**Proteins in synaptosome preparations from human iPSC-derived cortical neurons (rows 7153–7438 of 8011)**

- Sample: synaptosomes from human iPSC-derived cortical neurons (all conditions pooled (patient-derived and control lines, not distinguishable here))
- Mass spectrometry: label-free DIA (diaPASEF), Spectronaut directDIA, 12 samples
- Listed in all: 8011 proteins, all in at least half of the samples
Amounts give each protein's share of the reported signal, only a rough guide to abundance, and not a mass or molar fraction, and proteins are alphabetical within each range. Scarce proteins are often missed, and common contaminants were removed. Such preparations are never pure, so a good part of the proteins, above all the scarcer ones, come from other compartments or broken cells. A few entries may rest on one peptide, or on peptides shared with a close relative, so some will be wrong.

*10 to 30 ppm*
gene	protein_name
ABCB9	ABC-type oligopeptide transporter ABCB9
ADAM22	Disintegrin and metalloproteinase domain-containing protein 22
ADCY1	Adenylate cyclase type 1
ADCY6	Adenylate cyclase type 6
ADCY9	Adenylate cyclase type 9
AIFM2	Ferroptosis suppressor protein 1
ALMS1	Centrosome-associated protein ALMS1
AMBRA1	Activating molecule in BECN1-regulated autophagy protein 1
ANKRD13B	Ankyrin repeat domain-containing protein 13B
ANKRD27	Ankyrin repeat domain-containing protein 27
ANKRD52	Serine/threonine-protein phosphatase 6 regulatory ankyrin repeat subunit C
ANO6	Anoctamin-6
AP5B1	AP-5 complex subunit beta-1
ARHGAP26	Rho GTPase-activating protein 26
ARHGEF25	Rho guanine nucleotide exchange factor 25
ARL4D	ADP-ribosylation factor-like protein 4D
ARNT2	Aryl hydrocarbon receptor nuclear translocator 2
ARV1	Protein ARV1
ASIC1	Acid-sensing ion channel 1
ASNSD1	Asparagine synthetase domain-containing protein 1
ATF6	Cyclic AMP-dependent transcription factor ATF-6 alpha
ATF6B	Cyclic AMP-dependent transcription factor ATF-6 beta
ATM	Serine-protein kinase ATM
ATP6V0A2	V-type proton ATPase 116 kDa subunit a 2
BAP1	Ubiquitin carboxyl-terminal hydrolase BAP1
BBS5	BBSome complex member BBS5
BLOC1S3	Biogenesis of lysosome-related organelles complex 1 subunit 3
BPTF	Nucleosome-remodeling factor subunit BPTF
BRI3	Membrane protein BRI3
C15orf40	UPF0235 protein C15orf40
C1orf43	Protein C1orf43
C5orf24	UPF0461 protein C5orf24
CACFD1	Calcium channel flower homolog
CACNA1C	Voltage-dependent L-type calcium channel subunit alpha-1C
CACNA1H	Voltage-dependent T-type calcium channel subunit alpha-1H
CACNG7	Voltage-dependent calcium channel gamma-7 subunit
CAMKK1	Calcium/calmodulin-dependent protein kinase kinase 1
CANT1	Soluble calcium-activated nucleotidase 1
CCDC85A	Coiled-coil domain-containing protein 85A
CCN3	CCN family member 3
CD99	CD99 antigen
CENPU	Centromere protein U
CHCHD7	Coiled-coil-helix-coiled-coil-helix domain-containing protein 7
CHL1	Neural cell adhesion molecule L1-like protein
CHST10	Carbohydrate sulfotransferase 10
CHST3	Carbohydrate sulfotransferase 3
CHTF18	Chromosome transmission fidelity protein 18 homolog
CIB1	Calcium and integrin-binding protein 1
CIP2A	Protein CIP2A
CIZ1	Cip1-interacting zinc finger protein
CKAP2	Cytoskeleton-associated protein 2
CLDN12	Claudin-12
CLK3	Dual specificity protein kinase CLK3
CLMN	Calmin
CNNM4	Metal transporter CNNM4
CNTNAP5	Contactin-associated protein-like 5
COA5	Cytochrome c oxidase assembly factor 5
COMMD8	COMM domain-containing protein 8
COQ10A	Coenzyme Q-binding protein COQ10 homolog A, mitochondrial
COX7C	Cytochrome c oxidase subunit 7C, mitochondrial
CSGALNACT1	Chondroitin sulfate N-acetylgalactosaminyltransferase 1
CSMD1	CUB and sushi domain-containing protein 1
DDX10	Probable ATP-dependent RNA helicase DDX10
DDX50	ATP-dependent RNA helicase DDX50
DHX16	Pre-mRNA-splicing factor ATP-dependent RNA helicase DHX16
DNAJB12	DnaJ homolog subfamily B member 12
DOP1A	Protein DOP1A
DPH6	Diphthine--ammonia ligase
DSN1	Kinetochore-associated protein DSN1 homolog
DUS3L	tRNA-dihydrouridine(47) synthase [NAD(P)(+)]-like
DYNC2I2	Cytoplasmic dynein 2 intermediate chain 2
DYRK2	Dual specificity tyrosine-phosphorylation-regulated kinase 2
ECEL1	Endothelin-converting enzyme-like 1
EDRF1	Erythroid differentiation-related factor 1
ELF2	ETS-related transcription factor Elf-2
ELMOD1	ELMO domain-containing protein 1
ELOVL2	Very long chain fatty acid elongase 2
EOMES	Eomesodermin homolog
EP300	Histone acetyltransferase p300
ERAL1	GTPase Era, mitochondrial
EVI5	Ecotropic viral integration site 5 protein homolog
FAM13C	Protein FAM13C
FBF1	Fas-binding factor 1
FBXO38	F-box only protein 38
FBXO6	F-box only protein 6
FBXW2	F-box/WD repeat-containing protein 2
FKBP14	Peptidyl-prolyl cis-trans isomerase FKBP14
FOXP1	Forkhead box protein P1
FRA10AC1	Protein FRA10AC1
FRS3	Fibroblast growth factor receptor substrate 3
FZD8	Frizzled-8
GALK2	N-acetylgalactosamine kinase
GARRE1	Granule associated Rac and RHOG effector protein 1
GEMIN7	Gem-associated protein 7
GINS3	DNA replication complex GINS protein PSF3
GLI3	Transcriptional activator GLI3
GNL3L	Guanine nucleotide-binding protein-like 3-like protein
GPN3	GPN-loop GTPase 3
GRIK2	Glutamate receptor ionotropic, kainate 2
GSDMA	Gasdermin-A
GTF2H4	General transcription factor IIH subunit 4
GXYLT1	Glucoside xylosyltransferase 1
HAUS3	HAUS augmin-like complex subunit 3
HDAC7	Histone deacetylase 7
HDAC8	Histone deacetylase 8
HERPUD2	Homocysteine-responsive endoplasmic reticulum-resident ubiquitin-like domain member 2 protein
HEXD	Hexosaminidase D
HMGN3	High mobility group nucleosome-binding domain-containing protein 3
HSP90AA5P	Putative heat shock protein HSP 90-alpha A5
ICE2	Little elongation complex subunit 2
IFT25	Intraflagellar transport protein 25 homolog
IFT43	Intraflagellar transport protein 43 homolog
IFT80	Intraflagellar transport protein 80 homolog
IL6ST	Interleukin-6 receptor subunit beta
INAFM2	Putative transmembrane protein INAFM2
ING1	Inhibitor of growth protein 1
INSYN1	Inhibitory synaptic factor 1
INTS11	Integrator complex subunit 11
INTS12	Integrator complex subunit 12
IRF3	Interferon regulatory factor 3
IRS1	Insulin receptor substrate 1
ITGA3	Integrin alpha-3
ITPRID2	Protein ITPRID2
JOSD1	Josephin-1
KCTD13	BTB/POZ domain-containing adapter for CUL3-mediated RhoA degradation protein 1
KDM5B	Lysine-specific demethylase 5B
KDM8	Bifunctional peptidase and arginyl-hydroxylase JMJD5
KIF7	Kinesin-like protein KIF7
KLHL29	Kelch-like protein 29
KTI12	Protein KTI12 homolog
LCA5	Lebercilin
LENG8	Leukocyte receptor cluster member 8
LIPG	Endothelial lipase
LMBR1	Limb region 1 protein homolog
LMCD1	LIM and cysteine-rich domains protein 1
LRP10	Low-density lipoprotein receptor-related protein 10
LRP4	Low-density lipoprotein receptor-related protein 4
LSM10	U7 snRNA-associated Sm-like protein LSm10
MAP3K1	Mitogen-activated protein kinase kinase kinase 1
MAPK8IP1	C-Jun-amino-terminal kinase-interacting protein 1
MAST2	Microtubule-associated serine/threonine-protein kinase 2
MATCAP1	Microtubule-associated tyrosine carboxypeptidase 1
MEAF6	Chromatin modification-related protein MEAF6
MED13	Mediator of RNA polymerase II transcription subunit 13
MED17	Mediator of RNA polymerase II transcription subunit 17
MED22	Mediator of RNA polymerase II transcription subunit 22
MED31	Mediator of RNA polymerase II transcription subunit 31
MLH1	DNA mismatch repair protein Mlh1
MMP14	Matrix metalloproteinase-14
MMP24	Matrix metalloproteinase-24
MVP	Major vault protein
N4BP3	NEDD4-binding protein 3
NAB1	NGFI-A-binding protein 1
NACC1	Nucleus accumbens-associated protein 1
NAV2	Neuron navigator 2
NCOA2	Nuclear receptor coactivator 2
NDUFB11	NADH dehydrogenase [ubiquinone] 1 beta subcomplex subunit 11, mitochondrial
NEXN	Nexilin
NHEJ1	Non-homologous end-joining factor 1
NKAP	NF-kappa-B-activating protein
NKX2-1	Homeobox protein Nkx-2.1
NMNAT2	Nicotinamide/nicotinic acid mononucleotide adenylyltransferase 2
NVL	Nuclear valosin-containing protein-like
NYNRIN	Protein NYNRIN
OSBP2	Oxysterol-binding protein 2
PANK1	Pantothenate kinase 1
PASK	PAS domain-containing serine/threonine-protein kinase
PCDHAC2	Protocadherin alpha-C2
PCF11	Pre-mRNA cleavage complex 2 protein Pcf11
PCGF3	Polycomb group RING finger protein 3
PCSK1	Neuroendocrine convertase 1
PDE5A	cGMP-specific 3',5'-cyclic phosphodiesterase
PDGFC	Platelet-derived growth factor C
PEAK1	Inactive tyrosine-protein kinase PEAK1
PFKFB4	6-phosphofructo-2-kinase/fructose-2,6-bisphosphatase 4
PHF8	Histone lysine demethylase PHF8
PHIP	PH-interacting protein
PIAS4	E3 SUMO-protein ligase PIAS4
PIGG	GPI ethanolamine phosphate transferase 2, catalytic subunit
PIK3CD	Phosphatidylinositol 4,5-bisphosphate 3-kinase catalytic subunit delta isoform
PITPNM3	Membrane-associated phosphatidylinositol transfer protein 3
PLEKHG5	Pleckstrin homology domain-containing family G member 5
PNPO	Pyridoxine-5'-phosphate oxidase
POLR3B	DNA-directed RNA polymerase III subunit RPC2
POLR3E	DNA-directed RNA polymerase III subunit RPC5
PPP2R1B	Serine/threonine-protein phosphatase 2A 65 kDa regulatory subunit A beta isoform
PPP2R3B	Serine/threonine-protein phosphatase 2A regulatory subunit B'' subunit beta
PRODH	Proline dehydrogenase 1, mitochondrial
PROSER2	Proline and serine-rich protein 2
PTOV1	Prostate tumor-overexpressed gene 1 protein
PTPN5	Tyrosine-protein phosphatase non-receptor type 5
QSER1	Glutamine and serine-rich protein 1
RAB34	Ras-related protein Rab-34, isoform NARR
RAB40C	Ras-related protein Rab-40C
RBFOX1	RNA binding protein fox-1 homolog 1
RFX5	DNA-binding protein RFX5
RFXAP	Regulatory factor X-associated protein
RGS3	Regulator of G-protein signaling 3
RGS7BP	Regulator of G-protein signaling 7-binding protein
RHOBTB3	Rho-related BTB domain-containing protein 3
RIMS2	Regulating synaptic membrane exocytosis protein 2
RIOK3	Serine/threonine-protein kinase RIO3
RNF121	E3 ubiquitin ligase RNF121
RPAIN	RPA-interacting protein
RTN2	Reticulon-2
SASH1	SAM and SH3 domain-containing protein 1
SASS6	Spindle assembly abnormal protein 6 homolog
SEPHS2	Selenide, water dikinase 2
SERPINB9	Serpin B9
SESN1	Sestrin-1
SESN3	Sestrin-3
SH2B2	SH2B adapter protein 2
SH3D19	SH3 domain-containing protein 19
SLC17A6	Vesicular glutamate transporter 2
SLC20A2	Sodium-dependent phosphate transporter 2
SLC2A13	Proton myo-inositol cotransporter
SLC38A10	Solute carrier family 38 member 10
SLC38A2	Sodium-coupled neutral amino acid symporter 2
SLC4A2	Anion exchange protein 2
SLC5A3	Sodium/myo-inositol cotransporter
SLC9B2	Sodium/hydrogen exchanger 9B2
SNIP1	Smad nuclear-interacting protein 1
SNPH	Syntaphilin
SNX14	Sorting nexin-14
SOX12	Transcription factor SOX-12
SP2	Transcription factor Sp2
SPARCL1	SPARC-like protein 1
SPHKAP	A-kinase anchor protein SPHKAP
SPIRE2	Protein spire homolog 2
SPPL2B	Signal peptide peptidase-like 2B
SRRD	SRR1-like protein
SRXN1	Sulfiredoxin-1
SSH1	Protein phosphatase Slingshot homolog 1
STEEP1	STING ER exit protein
SUCO	SUN domain-containing ossification factor
SUN1	SUN domain-containing protein 1
SUPT7L	STAGA complex 65 subunit gamma
SYT14	Synaptotagmin-14
SYT4	Synaptotagmin-4
SYVN1	E3 ubiquitin-protein ligase synoviolin
TAFA2	Chemokine-like protein TAFA-2
TBC1D19	TBC1 domain family member 19
TCEAL5/TCEAL3	Transcription elongation factor A protein-like 5
TEAD1	Transcriptional enhancer factor TEF-1
TERF2	Telomeric repeat-binding factor 2
TFB1M	Dimethyladenosine transferase 1, mitochondrial
TFDP1	Transcription factor Dp-1
THRA	Thyroid hormone receptor alpha
TMEM128	Transmembrane protein 128
TMEM164	Transmembrane protein 164
TMEM209	Transmembrane protein 209
TMEM230	Transmembrane protein 230
TMSB15A/TMSB15B/TMSB15C	Thymosin beta-15A
TNK2	Activated CDC42 kinase 1
TPCN1	Two pore channel protein 1
TRIM4	E3 ubiquitin-protein ligase TRIM4
TRIM5	Tripartite motif-containing protein 5
TRMT1L	tRNA (guanine(27)-N(2))-dimethyltransferase
TRRAP	Transformation/transcription domain-associated protein
TSPAN5	Tetraspanin-5
TTC3	E3 ubiquitin-protein ligase TTC3
UBE2S	Ubiquitin-conjugating enzyme E2 S
UBE2T	Ubiquitin-conjugating enzyme E2 T
VEPH1	Ventricular zone-expressed PH domain-containing protein homolog 1
VPS13D	Intermembrane lipid transfer protein VPS13D
WBP1L	WW domain binding protein 1-like
WDR43	WD repeat-containing protein 43
WDR89	WD repeat-containing protein 89
WDSUB1	WD repeat, SAM and U-box domain-containing protein 1
XKR6	XK-related protein 6
XPC	DNA repair protein complementing XP-C cells
XPO6	Exportin-6
YIPF2	Protein YIPF2
YJU2	Splicing factor YJU2
YTHDC2	3'-5' RNA helicase YTHDC2
ZBTB21	Zinc finger and BTB domain-containing protein 21
ZCCHC12	Zinc finger CCHC domain-containing protein 12
ZDHHC18	Palmitoyltransferase ZDHHC18
ZDHHC7	Palmitoyltransferase ZDHHC7
ZEB1	Zinc finger E-box-binding homeobox 1
ZMYND8	MYND-type zinc finger-containing chromatin reader ZMYND8
ZNF660	Zinc finger protein 660
ZNRF2	E3 ubiquitin-protein ligase ZNRF2

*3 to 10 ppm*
gene_name	protein
COL5A1	Collagen alpha-1(V) chain
DOK1	Docking protein 1
TMTC2	Protein O-mannosyl-transferase TMTC2